At1g48090 (Calcium-dependent lipid-binding family protein), Arabidopsis thaliana

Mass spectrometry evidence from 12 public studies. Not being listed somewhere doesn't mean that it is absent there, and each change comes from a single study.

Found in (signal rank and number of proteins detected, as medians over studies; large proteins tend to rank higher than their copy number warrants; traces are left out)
- embryo	no. 810 of 1900 (1 study)
- leaf epidermis (Arabidopsis thaliana with Fusarium graminearum)	no. 1700 of 3600 (1 study)
- seed	no. 2700 of 7800 (1 study)
- root	no. 2600 of 6600 (3 studies, 2300 to 3500)
- leaf	no. 2400 of 3700 (1 study)
- leaf epidermis	no. 2400 of 3700 (1 study)
- whole plant	no. 3800 of 6500 (3 studies, 3000 to 5400)

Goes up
- seeds of Arabidopsis thaliana accession Cvi-0 vs seeds of Arabidopsis thaliana accession Col-0 | Cvi-0 vs Col-0, imbibed seeds, monosomal fraction | 2-fold (n=3)
- seeds of Arabidopsis thaliana accession Cvi-0 vs seeds of Arabidopsis thaliana accession Col-0 | Cvi-0 vs Col-0, imbibed seeds, polysomal fraction | 1.8-fold (n=3)
- Arabidopsis thaliana plants | carbon starvation vs control with carbon, in atg7 knockout | 1.8-fold (n=4)

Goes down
- seeds of Arabidopsis thaliana accession Cvi-0 | imbibed (48 h) vs after-ripened seeds, monosomal fraction | 2.9-fold (n=3)
- Arabidopsis thaliana plants | carbon starvation vs control with carbon, in atg8 nine-gene mutant | 5.9-fold (n=4)

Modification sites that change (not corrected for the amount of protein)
- K298 ubiquitination (K-ε-GG) (AT1G48090): 10-day-old Arabidopsis thaliana seedlings | dexamethasone (10 µM, 6 h, VND7 induction) vs mock, in VND7-VP16-GR line | 1.6-fold lower (n=4)